# Calsyntenin-3 (Clstn3), Mus musculus

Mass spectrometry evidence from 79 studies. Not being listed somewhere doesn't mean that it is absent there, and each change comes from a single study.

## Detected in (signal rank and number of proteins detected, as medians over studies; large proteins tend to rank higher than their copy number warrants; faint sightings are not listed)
- cerebrospinal fluid: rank 130 of 900 (8 studies, middle half 100 to 200)
- Purkinje cells: rank 750 of 2600 (1 study)
- primary neurons: rank 2700 of 9200 (1 study)
- dentate gyrus: rank 2000 of 4700 (1 study)
- thalamus: rank 2900 of 8800 (1 study)
- prefrontal cortex: rank 2500 of 6200 (3 studies, 2400 to 2700)
- hippocampal neurons: rank 2800 of 8000 (1 study)
- cortical neurons: rank 3000 of 7300 (2 studies, 2900 to 3100)
- cerebellum: rank 2800 of 6600 (5 studies, 2000 to 3800)
- cortico-hippocampal neurons: rank 2300 of 3800 (1 study)
- cultured hippocampal neurons: rank 2600 of 4400 (1 study)
- nucleus accumbens: rank 3000 of 5400 (1 study)
- hypothalamus: rank 3500 of 7100 (3 studies, 3400 to 4300)
- cerebral cortex: rank 3500 of 6800 (7 studies, 2400 to 4700)
- hippocampus: rank 3500 of 6700 (9 studies, middle half 3100 to 4200)
- brain: rank 3600 of 6600 (23 studies, middle half 3000 to 3800)
- striatum: rank 3800 of 6500 (5 studies, 2800 to 4200)
- astrocytes: rank 3500 of 5500 (1 study)
- pancreatic islets: rank 3600 of 5900 (1 study)
- brown adipose tissue: rank 3900 of 6600 (2 studies, 3600 to 4200)
- liver: rank 5500 of 11000 (1 study)
- kidney: rank 6000 of 11000 (1 study)

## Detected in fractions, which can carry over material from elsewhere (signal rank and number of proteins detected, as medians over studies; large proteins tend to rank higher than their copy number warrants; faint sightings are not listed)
- primary neurons, culture medium: rank 64 of 470 (1 study)
- cortical cultures, culture medium: rank 520 of 2500 (1 study)
- brain and spinal cord, myelin: rank 710 of 4400 (1 study)

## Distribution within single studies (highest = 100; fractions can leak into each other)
- brain 100, liver 46, kidney 38
- cerebellum 100, tectum 54, striatum 52, septum 49, down to hippocampus 39

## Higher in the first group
- mouse embryonic fibroblasts and early iPSC colonies during reprogramming with Yamanaka factors; CYLD-deficient vs wild-type, day 3 of reprogramming: 2.3× (n=3)
- mouse embryonic fibroblasts and early iPSC colonies during reprogramming with Yamanaka factors; day 3 vs day 0 of reprogramming, CYLD-deficient: 1.5× (n=3)
- secretome of primary mouse neurons in culture; iRhom1 knockout vs wild type: 1.6× (n=6)
- sciatic nerve of 12-week-old male mice; spared nerve injury vs sham surgery, 7 days after: quantified only in male 12w SNI d7 (n=6)
- subcutaneous white adipose tissue of male C57BL/6J mice; cold (5 °C) vs thermoneutral (30 °C), 3 weeks: 2.5× (n=5)

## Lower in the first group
- cerebrospinal fluid of mice; A30P alpha-synuclein transgenic vs wild type, at 18 months of age: 1.5× (n=6)
- cerebrospinal fluid of mice; 18 months vs 3 months of age, A30P transgenic: 2× (n=6)
- Lin-negative leukemia stem cells sorted from spleens of leukemic mice; Slc6a6 (TauT) knockout vs wild type: 1.8× (n=5)
- CD11b-positive microglia isolated from cerebrum of mice; APP NL-G-F knock-in vs wild type, 6 months old: 2× (n=3)
- CD11b-positive microglia isolated from cerebrum of mice; APP NL-G-F knock-in vs wild type, 12 months old: 2.8× (n=3)

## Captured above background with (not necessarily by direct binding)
- biotin-labeled proteins enriched from mouse cerebellum after in vivo photo-proximity labeling with GRID2 nanobody Nb381-DBF and labeling reagent 3 (Hyd-PEG4-dBt); light irradiation (100 mA) vs no light: 2.2× (n=2)

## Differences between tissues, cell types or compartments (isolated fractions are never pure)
- Mus musculus; cerebellum vs frontal cortex: 2.2× higher (n=8)
- Mus musculus; kidney vs brain: 2.7× lower (n=2)
- Mus musculus; liver vs brain: 2.2× lower (n=2)